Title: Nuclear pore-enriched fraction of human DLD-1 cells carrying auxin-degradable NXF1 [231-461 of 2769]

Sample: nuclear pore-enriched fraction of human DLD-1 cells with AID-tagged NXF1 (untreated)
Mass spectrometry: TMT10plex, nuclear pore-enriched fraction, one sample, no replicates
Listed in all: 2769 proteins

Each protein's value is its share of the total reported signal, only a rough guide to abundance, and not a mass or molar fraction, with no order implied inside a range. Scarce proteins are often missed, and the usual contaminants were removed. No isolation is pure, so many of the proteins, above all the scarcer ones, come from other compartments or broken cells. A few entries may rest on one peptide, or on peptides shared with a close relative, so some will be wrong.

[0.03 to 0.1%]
Protein AATF (AATF) | usual location: nucleus and nucleolus
Actin, cytoplasmic 1 (ACTB) | usual location: cytoplasm and cytoskeleton
Alpha-actinin-4 (ACTN4) | usual location: nucleus and cytoplasm
Actin-related protein 3 (ACTR3) | usual location: cytoplasm and cytoskeleton
Double-stranded RNA-specific adenosine deaminase (ADAR) | usual location: cytoplasm and nucleus
Alpha-adducin (ADD1) | usual location: cytoplasm and cytoskeleton
Gamma-adducin (ADD3) | usual location: cytoplasm and cytoskeleton
Afadin (AFDN) | usual location: cell junction and adherens junction
Protein ELYS (AHCTF1) | usual location: cytoplasm and nucleus
A-kinase anchor protein 9 (AKAP9) | usual location: Golgi and cytoplasm
Alkaline phosphatase, placental type (ALPP) | usual location: cell membrane
Annexin A2 (ANXA2) | usual location: secreted and extracellular space
AP-2 complex subunit beta (AP2B1) | usual location: cell membrane and membrane
DNA repair nuclease/redox regulator APEX1 (APEX1) | usual location: nucleus and nucleolus
Apoptosis inhibitor 5 (API5) | usual location: nucleus and cytoplasm
Rho GTPase-activating protein 5 (ARHGAP5) | usual location: cytoplasm and cell membrane
AT-rich interactive domain-containing protein 2 (ARID2) | usual location: nucleus
Actin-related protein 2/3 complex subunit 1A (ARPC1A) | usual location: cytoplasm and cytoskeleton
Actin-related protein 2/3 complex subunit 2 (ARPC2) | usual location: cytoplasm and cytoskeleton
Set1/Ash2 histone methyltransferase complex subunit ASH2 (ASH2L) | usual location: nucleus
ATPase family AAA domain-containing protein 2 (ATAD2) | usual location: nucleus
Transcriptional regulator ATRX (ATRX) | usual location: nucleus and chromosome
Tyrosine-protein kinase BAZ1B (BAZ1B) | usual location: nucleus
Bcl-2-associated transcription factor 1 (BCLAF1) | usual location: cytoplasm and nucleus
Ribosome biogenesis protein BMS1 homolog (BMS1) | usual location: nucleus and nucleolus
Biorientation of chromosomes in cell division protein 1-like 1 (BOD1L1) | usual location: chromosome
Nucleosome-remodeling factor subunit BPTF (BPTF) | usual location: cytoplasm and nucleus
Bromodomain-containing protein 2 (BRD2) | usual location: nucleus and chromosome
Bromodomain-containing protein 4 (BRD4) | usual location: nucleus and chromosome
Bromodomain-containing protein 8 (BRD8) | usual location: nucleus
F-actin-capping protein subunit alpha-1 (CAPZA1) | usual location: cytoplasm and cytoskeleton
F-actin-uncapping protein LRRC16A (CARMIL1) | usual location: cytoplasm and cytoskeleton
Complement decay-accelerating factor (CD55) | usual location: cell membrane and secreted
Serine/threonine-protein kinase MRCK alpha (CDC42BPA) | usual location: cytoplasm and cell projection
Serine/threonine-protein kinase MRCK beta (CDC42BPB) | usual location: cytoplasm and cell membrane
Cell division cycle 5-like protein (CDC5L) | usual location: nucleus and cytoplasm
CUB domain-containing protein 1 (CDCP1) | usual location: cell membrane and secreted
Cadherin-1 (CDH1) | usual location: cell junction and adherens junction
Chromodomain-helicase-DNA-binding protein 1 (CHD1) | usual location: nucleus and cytoplasm
Chromodomain-helicase-DNA-binding protein 2 (CHD2) | usual location: nucleus
Chromodomain-helicase-DNA-binding protein 8 (CHD8) | usual location: nucleus
Cold-inducible RNA-binding protein (CIRBP) | usual location: nucleus and nucleoplasm
Citron Rho-interacting kinase (CIT) | usual location: cytoplasm
CAP-Gly domain-containing linker protein 2 (CLIP2) | usual location: cytoplasm and cytoskeleton
Cap-specific mRNA (nucleoside-2'-O-)-methyltransferase 1 (CMTR1) | usual location: nucleus
Cleavage and polyadenylation specificity factor subunit 6 (CPSF6) | usual location: nucleus and nucleoplasm
Cleavage and polyadenylation specificity factor subunit 7 (CPSF7) | usual location: nucleus and cytoplasm
Quinone oxidoreductase (CRYZ) | usual location: cytoplasm
Cysteine and glycine-rich protein 1 (CSRP1) | usual location: nucleus
Cleavage stimulation factor subunit 1 (CSTF1) | usual location: nucleus
Catenin delta-1 (CTNND1) | usual location: cell junction and adherens junction
RNA polymerase-associated protein CTR9 homolog (CTR9) | usual location: nucleus
Drebrin-like protein (DBNL) | usual location: cytoplasm and cytoskeleton
ATP-dependent RNA helicase DDX1 (DDX1) | usual location: nucleus and cytoplasm
ATP-dependent RNA helicase DDX18 (DDX18) | usual location: nucleus and nucleolus
ATP-dependent RNA helicase DDX24 (DDX24) | usual location: cytoplasm and nucleus
Probable ATP-dependent RNA helicase DDX6 (DDX6) | usual location: cytoplasm and p-body
H/ACA ribonucleoprotein complex subunit DKC1 (DKC1) | usual location: nucleus and nucleolus
DNA methyltransferase 1-associated protein 1 (DMAP1) | usual location: nucleus and cytoplasm
Dedicator of cytokinesis protein 9 (DOCK9) | usual location: endomembrane system
Polycomb protein EED (EED) | usual location: nucleus and chromosome
Elongation factor 2 (EEF2) | usual location: cytoplasm and nucleus
Eukaryotic translation initiation factor 2 subunit 2 (EIF2S2) | usual location: cytoplasm and cytosol
Eukaryotic translation initiation factor 2 subunit 3 (EIF2S3) | usual location: cytoplasm and cytosol
Eukaryotic translation initiation factor 5B (EIF5B) | usual location: cytoplasm
Echinoderm microtubule-associated protein-like 4 (EML4) | usual location: cytoplasm and cytoskeleton
E1A-binding protein p400 (EP400) | usual location: nucleus
Protein 4.1 (EPB41) | usual location: cytoplasm and cytoskeleton
Band 4.1-like protein 2 (EPB41L2) | usual location: cytoplasm and cytoskeleton
ELKS/Rab6-interacting/CAST family member 1 (ERC1) | usual location: cytoplasm and cytoskeleton
General transcription and DNA repair factor IIH helicase/translocase subunit XPB (ERCC3) | usual location: nucleus
Exosome complex component 10 (EXOSC10) | usual location: cytoplasm and nucleus
Phenylalanine--tRNA ligase beta subunit (FARSB) | usual location: cytoplasm
Protocadherin Fat 1 (FAT1) | usual location: cell membrane and nucleus
Flap endonuclease 1 (FEN1) | usual location: nucleus and nucleolus
Peptidyl-prolyl cis-trans isomerase FKBP3 (FKBP3) | usual location: nucleus
Flotillin-1 (FLOT1) | usual location: cell membrane and endosome
Transcriptional repressor p66-alpha (GATAD2A) | usual location: nucleus and chromosome
Transcriptional repressor p66-beta (GATAD2B) | usual location: nucleus and chromosome
Retinoic acid-induced protein 3 (GPRC5A) | usual location: cell membrane and cytoplasmic vesicle membrane
Grainyhead-like protein 2 homolog (GRHL2) | usual location: nucleus and membrane
General transcription factor II-I (GTF2I) | usual location: cytoplasm and nucleus
General transcription factor 3C polypeptide 2 (GTF3C2) | usual location: nucleus
General transcription factor 3C polypeptide 4 (GTF3C4) | usual location: nucleus
General transcription factor 3C polypeptide 5 (GTF3C5) | usual location: nucleus
Histone H1.5 (H1-5) | usual location: nucleus and chromosome
Histone deacetylase 1 (HDAC1) | usual location: nucleus
Histone deacetylase 2 (HDAC2) | usual location: nucleus and cytoplasm
High mobility group protein HMG-I/HMG-Y (HMGA1) | usual location: nucleus and chromosome
High mobility group protein B3 (HMGB3) | usual location: nucleus and chromosome
Heterogeneous nuclear ribonucleoprotein L-like (HNRNPLL)
Heterogeneous nuclear ribonucleoprotein M (HNRNPM) | usual location: nucleus and nucleolus
Endoplasmin (HSP90B1) | usual location: endoplasmic reticulum and sarcoplasmic reticulum lumen
Stress-70 protein, mitochondrial (HSPA9) | usual location: mitochondrion and nucleus
Isoleucine--tRNA ligase, cytoplasmic (IARS1) | usual location: cytoplasm and cytosol
Protein Red (IK) | usual location: nucleus and nucleoplasm
Protein IWS1 homolog (IWS1) | usual location: nucleus
Lysine-specific demethylase 2A (KDM2A) | usual location: nucleus and nucleoplasm
Sickle tail protein homolog (KIAA1217) | usual location: cytoplasm and cytoskeleton
Kinesin-like protein KIF20B (KIF20B) | usual location: nucleus and cytoplasm
Kinesin-like protein KIF23 (KIF23) | usual location: nucleus and cytoplasm
Kinesin-like protein KIF2A (KIF2A) | usual location: cytoplasm and cytoskeleton
Kinesin-like protein KIF2C (KIF2C) | usual location: cytoplasm and cytoskeleton
Galectin-8 (LGALS8) | usual location: cytoplasmic vesicle and cytoplasm
Luc7-like protein 3 (LUC7L3) | usual location: nucleus
Cell growth-regulating nucleolar protein (LYAR) | usual location: nucleus and nucleolus
Microtubule-associated protein 2 (MAP2) | usual location: cytoplasm and cytoskeleton
Mediator of RNA polymerase II transcription subunit 1 (MED1) | usual location: nucleus
Mediator of RNA polymerase II transcription subunit 12 (MED12) | usual location: nucleus
Mediator of RNA polymerase II transcription subunit 14 (MED14) | usual location: nucleus
ATPase MORC2 (MORC2) | usual location: nucleus and cytoplasm
U3 small nucleolar ribonucleoprotein protein MPP10 (MPHOSPH10) | usual location: nucleus and nucleolus
M-phase phosphoprotein 8 (MPHOSPH8) | usual location: nucleus and chromosome
Double-strand break repair protein MRE11 (MRE11) | usual location: nucleus and chromosome
Metastasis-associated protein MTA1 (MTA1) | usual location: nucleus and cytoplasm
Unconventional myosin-XVIIIa (MYO18A) | usual location: Golgi and cytoplasm
RNA cytidine acetyltransferase (NAT10) | usual location: nucleus and nucleolus
Nibrin (NBN) | usual location: nucleus and chromosome
Nuclear receptor coactivator 5 (NCOA5) | usual location: nucleus
Actin remodeling regulator NHS (NHS) | usual location: apical cell membrane and cell projection
60S ribosome subunit biogenesis protein NIP7 homolog (NIP7) | usual location: nucleus and nucleolus
Nipped-B-like protein (NIPBL) | usual location: nucleus and chromosome
NF-kappa-B-repressing factor (NKRF) | usual location: nucleus and nucleolus
Nucleolar protein 10 (NOL10) | usual location: nucleus and nucleolus
Nucleolar protein 11 (NOL11) | usual location: nucleus and nucleolus
Nucleolar protein 8 (NOL8) | usual location: nucleus and nucleolus
Histone-lysine N-methyltransferase NSD3 (NSD3) | usual location: nucleus and chromosome
5'-nucleotidase (NT5E) | usual location: cell membrane
Nuclear pore complex protein Nup107 (NUP107) | usual location: nucleus and nuclear pore complex
Nuclear pore membrane glycoprotein 210 (NUP210) | usual location: nucleus and nuclear pore complex
Nucleoporin NUP35 (NUP35) | usual location: nucleus and nuclear pore complex
Nucleoporin Nup37 (NUP37) | usual location: chromosome and centromere
Nuclear pore complex protein Nup50 (NUP50) | usual location: nucleus and nuclear pore complex
Nucleoporin p58/p45 (NUP58) | usual location: nucleus and nuclear pore complex
Nuclear pore glycoprotein p62 (NUP62) | usual location: nucleus and nuclear pore complex
Nuclear pore complex protein Nup88 (NUP88) | usual location: nucleus and nuclear pore complex
Origin recognition complex subunit 2 (ORC2) | usual location: nucleus
Proliferation-associated protein 2G4 (PA2G4) | usual location: cytoplasm and nucleus
Pre-mRNA cleavage complex 2 protein Pcf11 (PCF11) | usual location: nucleus
Pericentrin (PCNT) | usual location: cytoplasm and cytoskeleton
PHD finger protein 6 (PHF6) | usual location: nucleus and nucleolus
Plakophilin-3 (PKP3) | usual location: nucleus and cell junction
1-phosphatidylinositol 4,5-bisphosphate phosphodiesterase beta-3 (PLCB3) | usual location: cytoplasm and membrane
Pleiotropic regulator 1 (PLRG1) | usual location: nucleus
Bifunctional polynucleotide phosphatase/kinase (PNKP) | usual location: nucleus and chromosome
Pogo transposable element with ZNF domain (POGZ) | usual location: nucleus and chromosome
DNA-directed RNA polymerase I subunit RPA2 (POLR1B) | usual location: nucleus and nucleolus
DNA-directed RNA polymerase I subunit RPA34 (POLR1G) | usual location: nucleus and nucleolus
Periphilin-1 (PPHLN1) | usual location: nucleus and cytoplasm
Serine/threonine-protein phosphatase 1 regulatory subunit 10 (PPP1R10) | usual location: nucleus and chromosome
Protein phosphatase 1 regulatory subunit 12A (PPP1R12A) | usual location: cytoplasm and cytoskeleton
U4/U6 small nuclear ribonucleoprotein Prp4 (PRPF4) | usual location: nucleus
Pre-mRNA-processing factor 6 (PRPF6) | usual location: nucleus and nucleoplasm
Serine protease 23 (PRSS23) | usual location: secreted
Tyrosine-protein phosphatase non-receptor type 13 (PTPN13) | usual location: cytoplasm and cytoskeleton
Glutamine--tRNA ligase (QARS1) | usual location: cytoplasm and cytosol
Small ribosomal subunit protein RACK1 (RACK1) | usual location: cell membrane and cytoplasm
Double-strand-break repair protein rad21 homolog (RAD21) | usual location: nucleus and chromosome
Ankycorbin (RAI14) | usual location: cytoplasm and cytoskeleton
Ran GTPase-activating protein 1 (RANGAP1) | usual location: cytoplasm and nucleus
Arginine--tRNA ligase, cytoplasmic (RARS1) | usual location: cytoplasm and cytosol
Retinoblastoma-binding protein 5 (RBBP5) | usual location: nucleus
Histone-binding protein RBBP7 (RBBP7) | usual location: nucleus
RNA-binding protein 15 (RBM15) | usual location: nucleus and nucleoplasm
RNA-binding protein 26 (RBM26)
RNA-binding protein 28 (RBM28) | usual location: nucleus and nucleolus
RNA-binding protein 39 (RBM39) | usual location: nucleus
Regulator of chromosome condensation (RCC1) | usual location: nucleus and chromosome
E3 ubiquitin-protein ligase BRE1A (RNF20) | usual location: nucleus
E3 ubiquitin-protein ligase BRE1B (RNF40) | usual location: nucleus
Large ribosomal subunit protein uL4 (RPL4) | usual location: cytoplasm
Ubiquitin-ribosomal protein eS31 fusion protein (RPS27A) | usual location: cytoplasm and nucleus
RRP15-like protein (RRP15)
RuvB-like 2 (RUVBL2) | usual location: nucleus and nucleoplasm
U4/U6.U5 tri-snRNP-associated protein 1 (SART1) | usual location: nucleus
Nucleoporin SEH1 (SEH1L) | usual location: chromosome and centromere
Septin-2 (SEPTIN2) | usual location: cytoplasm and cytoskeleton
SERPINE1 mRNA-binding protein 1 (SERBP1) | usual location: cytoplasm and nucleus
Splicing factor 1 (SF1) | usual location: nucleus
Splicing factor 3A subunit 1 (SF3A1) | usual location: nucleus
SH3 domain-containing kinase-binding protein 1 (SH3KBP1) | usual location: cytoplasm and cytoskeleton
SWI/SNF-related matrix-associated actin-dependent regulator of chromatin subfamily A member 2 (SMARCA2) | usual location: nucleus
SWI/SNF complex subunit SMARCC2 (SMARCC2) | usual location: nucleus
SWI/SNF-related matrix-associated actin-dependent regulator of chromatin subfamily E member 1 (SMARCE1) | usual location: nucleus
Structural maintenance of chromosomes protein 2 (SMC2) | usual location: nucleus and cytoplasm
Structural maintenance of chromosomes protein 4 (SMC4) | usual location: nucleus and cytoplasm
Structural maintenance of chromosomes protein 6 (SMC6) | usual location: nucleus and chromosome
WD40 repeat-containing protein SMU1 (SMU1) | usual location: cytoplasm and nucleus
Staphylococcal nuclease domain-containing protein 1 (SND1) | usual location: cytoplasm and nucleus
U5 small nuclear ribonucleoprotein 40 kDa protein (SNRNP40) | usual location: nucleus
SNW domain-containing protein 1 (SNW1) | usual location: nucleus
Protein SON (SON) | usual location: nucleus
Msx2-interacting protein (SPEN) | usual location: nucleus
Spectrin beta chain, non-erythrocytic 2 (SPTBN2) | usual location: cytoplasm and cytoskeleton
Serine/arginine-rich splicing factor 11 (SRSF11) | usual location: nucleus
Cohesin subunit SA-2 (STAG2) | usual location: nucleus and chromosome
Transcription elongation factor SPT5 (SUPT5H) | usual location: nucleus
Polycomb protein SUZ12 (SUZ12) | usual location: nucleus
Protein TASOR 2 (TASOR2)
THO complex subunit 3 (THOC3) | usual location: nucleus
THO complex subunit 5 (THOC5) | usual location: nucleus and cytoplasm
c("Lamina-associated polypeptide 2, isoforms beta/gamma (TMPO)
182 kDa tankyrase-1-binding protein (TNKS1BP1) | usual location: nucleus and cytoplasm
Target of EGR1 protein 1 (TOE1) | usual location: nucleus and nucleolus
TP53-binding protein 1 (TP53BP1) | usual location: nucleus and chromosome
Targeting protein for Xklp2 (TPX2) | usual location: nucleus and cytoplasm
E3 ubiquitin/ISG15 ligase TRIM25 (TRIM25) | usual location: cytoplasm and stress granule
Transformation/transcription domain-associated protein (TRRAP) | usual location: nucleus
Tubulin alpha-4A chain (TUBA4A) | usual location: cytoplasm and cytoskeleton
E3 ubiquitin-protein ligase UHRF1 (UHRF1) | usual location: nucleus
Ubiquitin carboxyl-terminal hydrolase 39 (USP39) | usual location: nucleus
U3 small nucleolar RNA-associated protein 14 homolog A (UTP14A) | usual location: nucleus and nucleolus
U3 small nucleolar RNA-associated protein 15 homolog (UTP15) | usual location: nucleus and nucleolus
U3 small nucleolar RNA-associated protein 18 homolog (UTP18) | usual location: nucleus and nucleolus
U3 small nucleolar RNA-associated protein 4 homolog (UTP4) | usual location: nucleus and nucleolus
Non-selective voltage-gated ion channel VDAC1 (VDAC1) | usual location: mitochondrion and cell membrane
WW domain-binding protein 11 (WBP11) | usual location: nucleus and cytoplasm
WD repeat-containing protein 1 (WDR1) | usual location: cytoplasm and cytoskeleton
pre-mRNA 3' end processing protein WDR33 (WDR33) | usual location: nucleus
WD repeat-containing protein 43 (WDR43) | usual location: nucleus and nucleolus
WD repeat-containing protein 5 (WDR5) | usual location: nucleus
WD repeat-containing protein 75 (WDR75) | usual location: nucleus and nucleolus
WD repeat-containing protein 82 (WDR82) | usual location: nucleus and chromosome
DNA repair protein XRCC1 (XRCC1) | usual location: nucleus and chromosome
X-ray repair cross-complementing protein 5 (XRCC5) | usual location: nucleus and nucleolus
X-ray repair cross-complementing protein 6 (XRCC6) | usual location: nucleus and chromosome
5'-3' exoribonuclease 2 (XRN2) | usual location: nucleus and nucleolus
Zinc finger CCCH domain-containing protein 13 (ZC3H13) | usual location: nucleus and nucleoplasm
Zinc finger CCCH domain-containing protein 15 (ZC3H15) | usual location: cytoplasm and nucleus
Zinc finger MYM-type protein 4 (ZMYM4)
MYND-type zinc finger-containing chromatin reader ZMYND8 (ZMYND8) | usual location: nucleus and chromosome